== Homo sapiens RBM12 (RNA-binding protein 12) [Q9NTZ6] (entries 1 to 299 of 898) ==

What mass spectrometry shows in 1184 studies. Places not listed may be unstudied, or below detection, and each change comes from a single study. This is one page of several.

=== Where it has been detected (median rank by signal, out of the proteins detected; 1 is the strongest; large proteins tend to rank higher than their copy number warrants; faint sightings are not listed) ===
- mammary xenograft tumor (Homo sapiens with Mus musculus) [#180 of 8100 (1 study)]
- MDA-MB-231-LM2 cells [#320 of 5600 (1 study)]
- SNU-423 cells [#360 of 6600 (1 study)]
- Hep3B2.1-7 cells [#380 of 6600 (1 study)]
- frontal lobe [#270 of 3000 (1 study)]
- brain organoids (Homo sapiens with Oropouche virus) [#380 of 5200 (1 study)]
- iPSC-derived neuronal cells [#490 of 7600 (1 study)]
- fibroblasts (Homo sapiens with Human betaherpesvirus 5) [#470 of 6900 (1 study)]
- MAST109 cells [#560 of 8700 (1 study)]
- KCNR cells [#560 of 8700 (1 study)]
- GSC456 glioblastoma stem cells [#530 of 7000 (1 study)]
- Mast97 cells [#610 of 8700 (1 study)]
- NIH:OVCAR-3 cells [#470 of 4900 (1 study)]
- Flp-In T-REx 293 cells [#620 of 8300 (1 study)]
- MCF7 and T47D cells [#610 of 7400 (1 study)]
- stem cell-derived cerebral organoids [#550 of 5600 (1 study)]
- SNU-C5 cells (Homo sapiens with Escherichia coli) [#710 of 9100 (1 study)]
- telencephalic organoids [#570 of 5900 (1 study)]
- VCaP cells [#600 of 6300 (2 studies, 430 to 770)]
- colorectal cancer organoids [#600 of 6200 (3 studies, 480 to 1500)]
- TEX cells [#640 of 6800 (1 study)]
- SNU-C5 cells [#700 of 8000 (1 study)]
- IGROV1 cells [#560 of 5200 (1 study)]
- GAMG cells [#660 of 7000 (2 studies, 410 to 910)]
- VL-17A cells [#620 of 6100 (1 study)]
- BT-474 cells [#610 of 5800 (4 studies, 240 to 1500)]
- 293T cells (Homo sapiens with Severe acute respiratory syndrome coronavirus 2) [#700 of 7600 (1 study)]
- giant cell tumor of bone cells [#680 of 7000 (1 study)]
- medulloblastoma tumor [#730 of 8300 (1 study)]
- KM12L4a cells [#610 of 5600 (1 study)]
- medulloblastoma [#720 of 7700 (2 studies, 710 to 730)]
- ES-2 cells [#580 of 4800 (1 study)]
- KBM-7 cells [#720 of 7500 (1 study)]
- naive pluripotent stem cells [#550 of 4300 (1 study)]
- osteosarcoma cells [#710 of 7100 (1 study)]
- iPSC-derived neural cells [#770 of 8300 (1 study)]
- embryoid bodies [#730 of 7200 (1 study)]
- 1321N1 cells [#900 of 11000 (1 study)]
- neural progenitor cells [#660 of 5700 (5 studies, 310 to 1200)]
- cortical plate [#440 of 2600 (1 study)]
- AML cells [#680 of 5800 (4 studies, 470 to 1800)]
- iPSC-derived endothelial cells [#740 of 6700 (1 study)]
- Huh7 cells (Homo sapiens with MERS coronavirus) [#750 of 6900 (1 study)]
- A549 cells (Homo sapiens with Simian adenovirus Y25 with Severe acute respiratory syndrome coronavirus 2) [#730 of 6400 (1 study)]
- OVSAHO cells [#650 of 5000 (1 study)]
- BT-549 cells [#710 of 5900 (4 studies, 380 to 1100)]
- ventricular zone [#470 of 2600 (1 study)]
- neural stem cells [#860 of 8400 (2 studies, 660 to 1100)]
- HEK293A cells [#630 of 4400 (1 study)]
- LS180 cells [#1000 of 11000 (1 study)]
- NT2-D1 cells [#670 of 4800 (1 study)]
- LNCaP AI cells [#790 of 6700 (1 study)]
- cancer cell lines [#810 of 6900 (2 studies, 610 to 1000)]
- OCI-Ly1 cells [#870 of 7900 (1 study)]
- astrocytes (Homo sapiens with Human immunodeficiency virus 1 with Severe acute respiratory syndrome coronavirus 2) [#760 of 5600 (1 study)]
- PeTa cells [#620 of 3700 (1 study)]
- hESC-derived organoids [#870 of 7200 (1 study)]
- SW1463 cells [#970 of 8600 (1 study)]
- cervical squamous cell carcinoma cells [#840 of 6300 (1 study)]
- neurons [#800 of 5800 (1 study)]
- MOLT-4 cells [#790 of 5600 (2 studies, 620 to 960)]
- MKL-1 cells (Homo sapiens with Merkel cell polyomavirus) [#660 of 3900 (1 study)]
- RKO cells [#780 of 5200 (9 studies, middle half 630 to 920)]
- differentiated neural progenitor cells [#830 of 5900 (1 study)]
- EGI-1 cells [#820 of 5800 (1 study)]
- JHOC-5 cells [#900 of 6900 (2 studies, 630 to 1200)]
- EA.hy926 cells [#970 of 7900 (2 studies, 920 to 1000)]
- double-positive cells [#830 of 5800 (1 study)]
- urothelial tumoroids [#680 of 3800 (1 study)]
- D283 Med cells [#1100 of 9600 (1 study)]
- LM2 cells [#950 of 7400 (1 study)]
- OV81.2 cells [#940 of 7200 (1 study)]
- urothelial tumor cells [#680 of 3700 (1 study)]
- SNU-387 cells [#890 of 6300 (2 studies, 100 to 1700)]
- iPSC-derived cardiac cells [#930 of 6800 (1 study)]
- HK-2 cells (Homo sapiens with Severe acute respiratory syndrome coronavirus 2) [#750 of 4300 (1 study)]
- Ewing sarcoma xenograft tumors (Homo sapiens with Mus musculus) [#850 of 5600 (1 study)]
- CHME3 cells [#700 of 3800 (1 study)]
- AGS cells [#840 of 5300 (3 studies, 790 to 1000)]
- NLF cells [#690 of 3600 (1 study)]
- LS1034 cells [#1000 of 7900 (1 study)]
- NALM-6 cells [#1000 of 8100 (1 study)]
- SaOS-2 cells [#850 of 5400 (2 studies, 440 to 1300)]
- astrocytes (Homo sapiens with Severe acute respiratory syndrome coronavirus 2) [#860 of 5600 (1 study)]
- H1792 cells [#620 of 2900 (1 study)]
- SeAx cells [#690 of 3500 (1 study)]
- mesangial cells [#970 of 6800 (1 study)]
- iPSC-derived cardiomyocyte differentiation culture [#770 of 4400 (1 study)]
- HFFF2 cells (Homo sapiens with Human betaherpesvirus 5) [#970 of 6800 (1 study)]
- NCM460 cells [#430 of 1300 (1 study)]
- peripheral blood mononuclear cells [#910 of 5900 (5 studies, 670 to 1900)]
- KM12C cells [#970 of 6800 (1 study)]
- NCI-H23 cells [#880 of 5400 (2 studies, 600 to 1200)]
- LP-1 cells [#1100 of 8100 (1 study)]
- iPSC-derived dopaminergic neurons [#1100 of 8800 (1 study)]
- RC-K8 cells [#1100 of 7800 (1 study)]
- WaGa cells (Homo sapiens with Merkel cell polyomavirus) [#780 of 4200 (1 study)]
- LX-2 cells [#1000 of 7300 (2 studies, 760 to 1300)]
- induced pluripotent stem cells [#1000 of 7000 (20 studies, middle half 880 to 1300)]
- 293T cells [#900 of 5400 (2 studies, 740 to 1100)]
- Panc 10.05 cells [#910 of 5500 (1 study)]
- HL-60 cells [#830 of 4600 (6 studies, 540 to 1500)]
- A431/CCKBR cells [#730 of 3500 (1 study)]
- lymphoma cell lines [#1200 of 9100 (1 study)]
- K029A cells [#1000 of 6600 (1 study)]
- OECM-1 cells [#1000 of 6700 (1 study)]
- KM12SM cells [#1000 of 6700 (1 study)]
- nasal mucosa [#790 of 4000 (1 study)]
- MEL202 R625G-DEG cells [#1100 of 7900 (1 study)]
- EOL-1 cells [#970 of 5900 (1 study)]
- MNT-1 cells [#960 of 5800 (2 studies, 430 to 1500)]
- skin tumor [#1000 of 6500 (1 study)]
- iPSC-derived astrocytes (Homo sapiens with JC polyomavirus) [#1100 of 7600 (1 study)]
- pluripotent stem cell-derived neurons [#820 of 4100 (1 study)]
- T-ALL cells [#880 of 4800 (2 studies, 510 to 1300)]
- NB1 cells [#1200 of 8300 (2 studies, 490 to 1800)]
- JeKo-1 cells [#950 of 5500 (1 study)]
- HD-MB03 cells [#850 of 4300 (2 studies, 760 to 940)]
- SCC13 cells [#850 of 4400 (1 study)]
- hematopoietic stem cells [#760 of 3500 (1 study)]
- trophectoderm-like cells [#1200 of 8600 (1 study)]
- A375 cells [#990 of 5800 (15 studies, middle half 820 to 1100)]
- tumor pericytes [#970 of 5600 (1 study)]
- SW480 cells [#1100 of 6700 (8 studies, middle half 790 to 1100)]
- KURAMOCHI cells [#930 of 5100 (1 study)]
- DKFZ-BT40 cells [#980 of 5600 (1 study)]
- PNT1A cells [#960 of 5300 (1 study)]
- HLE-B3 cells [#890 of 4600 (1 study)]
- 143B cells [#890 of 4500 (1 study)]
- Kasumi-1 cells [#890 of 4500 (3 studies, 640 to 1200)]
- Huh7 cells (Homo sapiens with SARS coronavirus) [#1100 of 6500 (1 study)]
- Jurkat cells [#1000 of 5600 (19 studies, middle half 780 to 1400)]
- urothelial cells [#1200 of 7500 (1 study)]
- iPSC-derived cortical neurons [#990 of 5500 (2 studies, 800 to 1200)]
- cerebral organoids [#990 of 5400 (9 studies, middle half 880 to 1100)]
- NBL-S cells [#840 of 3900 (1 study)]
- HAP1 cells [#1100 of 7000 (12 studies, middle half 900 to 1300)]
- UT-7 cells [#1000 of 5900 (1 study)]
- MRC-5 cells (Homo sapiens with Simian adenovirus Y25 with Severe acute respiratory syndrome coronavirus 2) [#1000 of 5900 (1 study)]
- HT-1080 cells [#960 of 5000 (5 studies, 240 to 3000)]
- OPM-2 cells [#1200 of 8100 (1 study)]
- A2780 cells [#1100 of 6100 (4 studies, 530 to 1500)]
- pericytes [#1100 of 6500 (1 study)]
- LOUCY cells [#820 of 3600 (1 study)]
- mammary epithelial and breast cancer cell lines [#890 of 4300 (1 study)]
- U2OS cells [#990 of 5200 (18 studies, middle half 810 to 1300)]
- C-28/I2 cells [#850 of 3800 (1 study)]
- chronic lymphocytic leukemia cells [#850 of 3800 (3 studies, 720 to 1100)]
- SH-SY5Y cells [#1200 of 7100 (15 studies, middle half 950 to 1400)]
- LN-229 cells [#740 of 2900 (1 study)]
- urothelial cells (Homo sapiens with BK polyomavirus) [#1200 of 7500 (1 study)]
- SD-1 cells [#1000 of 5700 (1 study)]
- A375R cells [#1000 of 5600 (1 study)]
- Merkel cell carcinoma xenograft tumor (Homo sapiens with Mus musculus) [#1400 of 11000 (1 study)]
- luminal progenitor cells [#1100 of 5800 (1 study)]
- SW620 cells [#1100 of 6500 (5 studies, 760 to 1400)]
- KMS-34 cells [#950 of 4700 (1 study)]
- OMM2.3 cells [#800 of 3300 (1 study)]
- RS4;11 cells [#1100 of 5800 (1 study)]
- HPNE cells [#980 of 4900 (1 study)]
- GP2d cells [#1100 of 6200 (1 study)]
- mobilized peripheral blood CD34+ cells [#1300 of 8300 (1 study)]
- lung adenocarcinoma cells [#1200 of 7100 (2 studies, 590 to 1800)]
- iPSC-derived podocytes [#820 of 3400 (1 study)]
- KG-1a cells [#1100 of 6000 (1 study)]
- WM239A cells [#1200 of 7200 (1 study)]
- pancreatic neuroendocrine neoplasm [#1200 of 7000 (1 study)]
- HEK293T cells [#1000 of 5200 (47 studies, middle half 760 to 1400)]
- CaOV3 cells [#1000 of 5000 (1 study)]
- MFM223 and MDA-MB-231 cells [#1200 of 6900 (1 study)]
- OCI-AML3 cells [#940 of 4300 (3 studies, 330 to 1100)]
- Huh7 cells [#1200 of 7200 (11 studies, middle half 940 to 1500)]
- SK-N-BE(2) cells [#1200 of 6600 (2 studies, 960 to 1400)]
- EBC-1 cells [#1200 of 7100 (1 study)]
- PLB-985 cells [#1100 of 5900 (1 study)]
- Huh1 cells [#1100 of 5900 (2 studies, 990 to 1200)]
- Hs 578T cells [#1100 of 5600 (2 studies, 500 to 1700)]
- hTERT RPE-1 cells [#1200 of 7100 (3 studies, 1200 to 1400)]
- T-REx-293 cells [#1200 of 7100 (2 studies, 860 to 1600)]
- A549-ACE2 cells (Homo sapiens with Severe acute respiratory syndrome coronavirus 2) [#1100 of 5700 (3 studies, 900 to 1800)]
- CCRF-CEM cells [#880 of 3600 (1 study)]
- cultured breast cell line [#1200 of 6900 (1 study)]
- ME-1 cells [#1100 of 5800 (1 study)]
- T24 cells [#960 of 4400 (4 studies, 520 to 1700)]
- KG-1 cells [#1100 of 6000 (1 study)]
- stem cell-derived cardiomyocyte aggregates [#920 of 4000 (1 study)]
- naive B cells [#840 of 3300 (2 studies, 650 to 1000)]
- SK-N-SH cells (Homo sapiens with Severe acute respiratory syndrome coronavirus 2) [#1000 of 4600 (1 study)]
- PSN1 cells [#1400 of 8900 (1 study)]
- imBMEP-A cells [#870 of 3500 (1 study)]
- KARPAS-45 cells [#850 of 3400 (1 study)]
- HPB-ALL cells [#840 of 3200 (1 study)]
- HEK293 cells [#1100 of 5900 (49 studies, middle half 930 to 1400)]
- SW1990 cells [#1200 of 7000 (1 study)]
- OCI-AML5 cells [#1100 of 5900 (1 study)]
- RPMI-8226 cells [#1000 of 4900 (3 studies, 1000 to 1100)]
- naive T cells [#1100 of 5400 (1 study)]
- Huh7 cells (Homo sapiens with Severe acute respiratory syndrome coronavirus 2) [#1100 of 5900 (2 studies, 910 to 1400)]
- diffuse intrinsic pontine glioma cells [#760 of 2600 (1 study)]
- AC16 cells (Homo sapiens with Severe acute respiratory syndrome coronavirus 2) [#990 of 4400 (1 study)]
- Ishikawa cells [#1100 of 5400 (2 studies)]
- ovarian clear cell carcinoma cells [#1200 of 6100 (1 study)]
- CD4+CCR6+ T cells [#1100 of 5000 (1 study)]
- SW48 cells [#870 of 3400 (1 study)]
- embryonic stem cells [#1300 of 7100 (6 studies, 610 to 1700)]
- ALL-SIL cells [#860 of 3300 (1 study)]
- leukemic stem/progenitor cells [#1300 of 7800 (1 study)]
- HFFF-TERT fibroblasts (Homo sapiens with Human betaherpesvirus 5) [#1300 of 7000 (2 studies)]
- pluripotent stem cells [#1100 of 5600 (1 study)]
- HEL92.1.7 cells [#1200 of 5800 (1 study)]
- K562 cells [#1200 of 5900 (23 studies, middle half 790 to 1300)]
- iPSC-derived retinal pigment epithelium [#1300 of 7600 (1 study)]
- NT2 cells [#1200 of 6100 (2 studies, 990 to 1400)]
- HEK293 Flp-In cells [#1400 of 8400 (1 study)]
- induced neurons [#1200 of 5900 (5 studies, 170 to 1400)]
- memory T cells [#1100 of 5500 (1 study)]
- HFFF2 cells [#1200 of 6700 (1 study)]
- brainstem organoids [#840 of 3000 (1 study)]
- LNCaP-abl cells [#660 of 1900 (1 study)]
- iPSC-derived myoblasts [#1200 of 5700 (1 study)]
- trophoblast stem cells [#1100 of 5200 (2 studies, 640 to 1600)]
- A1847 cells [#1000 of 4400 (1 study)]
- Calu-3 cells (Homo sapiens with Severe acute respiratory syndrome coronavirus 2) [#1300 of 7400 (4 studies, 870 to 2200)]
- SET-2 cells [#1200 of 5900 (1 study)]
- low-grade serous ovarian carcinoma cell lines [#1100 of 5500 (1 study)]
- ACH-3P cells [#790 of 2600 (1 study)]
- gastric cancer cell lines [#1300 of 7500 (1 study)]
- NCI-H1568 cells [#1300 of 7200 (1 study)]
- MDA-MB-468 cells [#1200 of 5600 (5 studies, 630 to 2100)]
- OCI-AML2 cells [#1100 of 5200 (2 studies, 960 to 1300)]
- OVCAR-8 cells [#1200 of 6000 (3 studies, 1200 to 1400)]
- renal proximal tubular epithelial cells [#1400 of 7500 (1 study)]
- U1 cells (Homo sapiens with Human immunodeficiency virus 1) [#1300 of 6400 (1 study)]
- SIG-M5 cells [#1200 of 5800 (1 study)]
- Caco-2 cells (Homo sapiens with Severe acute respiratory syndrome coronavirus 2) [#1100 of 5100 (4 studies, 970 to 1300)]
- A549-ACE2 cells [#1200 of 5700 (3 studies, 890 to 1800)]
- MD55A3 cells [#1400 of 7700 (1 study)]
- COR-L24 cells [#1400 of 8500 (1 study)]
- placenta barrier model [#1300 of 7000 (1 study)]
- renal proximal tubular epithelial cells (Homo sapiens with BK polyomavirus) [#1400 of 7500 (1 study)]
- RERF-LC-KJ cells [#900 of 3300 (1 study)]
- prostate cancer organoids [#1300 of 7100 (1 study)]
- H1299 cells [#1400 of 7300 (3 studies, 1100 to 1800)]
- neural stem cell spheroids [#820 of 2600 (1 study)]
- pericytes (Homo sapiens with Human immunodeficiency virus 1 with Severe acute respiratory syndrome coronavirus 2) [#1300 of 6500 (1 study)]
- Flp-In 293 cells [#1400 of 7700 (1 study)]
- H460 cells [#1100 of 4800 (2 studies, 790 to 1400)]
- ML-2 cells [#1200 of 5800 (1 study)]
- CD4+ T cells [#1400 of 7700 (3 studies, 1100 to 4300)]
- peripheral blood leukocytes [#1000 of 4100 (1 study)]
- midbrain organoids [#1100 of 4400 (2 studies, 920 to 1200)]
- glioma stem cells [#1300 of 7000 (3 studies, 800 to 1400)]
- SUP-T1 cells [#840 of 2700 (2 studies, 790 to 880)]
- MelJuSo cells [#1100 of 5000 (2 studies, 830 to 1500)]
- P12-ICHIKAWA cells [#940 of 3300 (1 study)]
- NCI-H929 cells [#1500 of 8500 (1 study)]
- PL-21 cells [#1200 of 5700 (1 study)]
- SEM cells [#1500 of 8100 (1 study)]
- Burkitt lymphoma tumor [#1100 of 4900 (1 study)]
- H441 cells [#1400 of 7600 (3 studies, 1400 to 1900)]
- BJ-5ta cells [#1300 of 6400 (1 study)]
- head and neck squamous cell carcinoma tumor [#1600 of 9200 (1 study)]
- A549 cells (Homo sapiens with Influenza A virus) [#1400 of 7100 (4 studies, 1300 to 1700)]
- pericytes (Homo sapiens with Severe acute respiratory syndrome coronavirus 2) [#1300 of 6500 (1 study)]
- A549 cells (Homo sapiens with Human adenovirus C serotype 5) [#1200 of 5600 (1 study)]
- JJN-3 cells [#1500 of 8400 (1 study)]
- cultured cancer cells [#1500 of 8300 (1 study)]
- SK-N-BE(2) cells (Homo sapiens with Human alphaherpesvirus 3) [#1200 of 5600 (1 study)]
- Calu-3 cells [#1400 of 7400 (2 studies, 1300 to 1500)]
- neuroblastoma cells [#1000 of 3800 (1 study)]
- OE33 cells [#1100 of 4600 (2 studies, 1100 to 1200)]
- HepG2 cells [#1300 of 6000 (20 studies, middle half 1200 to 1800)]
- OVCAR-3 cells [#1400 of 7300 (3 studies, 1200 to 1600)]
- TIG-3 cells [#1400 of 6700 (1 study)]
- MIA PaCa-2 cells [#1300 of 5600 (10 studies, middle half 890 to 1600)]
- dermal microvascular endothelial cells [#1400 of 6700 (2 studies, 1200 to 1600)]
- SK-MEL-28 cells [#1400 of 7000 (2 studies, 1300 to 1600)]
- CD8+ T cells [#870 of 2600 (3 studies, 690 to 1100)]
- 22Rv1 cells [#1200 of 5100 (9 studies, middle half 870 to 1500)]
- SK-MEL-2 cells [#1400 of 6600 (1 study)]
- iPS cells [#980 of 3400 (5 studies, 730 to 2000)]
- Expi293F cells [#990 of 3400 (1 study)]
- U251 cells [#1300 of 5400 (3 studies, 1000 to 1500)]
- SK-OV-3 cells [#1100 of 4400 (4 studies, 910 to 1500)]
- astrocytes [#1100 of 4000 (3 studies, 920 to 2300)]
- MV4-11 cells [#1400 of 6300 (6 studies, 1000 to 2000)]
- PEER cells [#1000 of 3400 (1 study)]
- KYSE-270 cells [#1600 of 8300 (1 study)]
- osteoblasts [#1500 of 7100 (1 study)]
- liver sinusoidal endothelial cells [#1400 of 6800 (1 study)]
- 2102Ep cells [#980 of 3200 (1 study)]
- cortical organoids [#1200 of 4900 (4 studies, 600 to 1600)]
- lentoid bodies [#1600 of 8700 (1 study)]
- brain endothelial cells [#1600 of 8500 (1 study)]
- BeWo b30 cells [#1100 of 4000 (1 study)]
- SKM-1 cells [#1300 of 6000 (1 study)]
- NB4 cells [#1200 of 4900 (2 studies, 1200 to 1300)]
- glioblastoma stem cells [#1000 of 3400 (1 study)]
- CD34+ hematopoietic stem/progenitor cells [#1500 of 7000 (1 study)]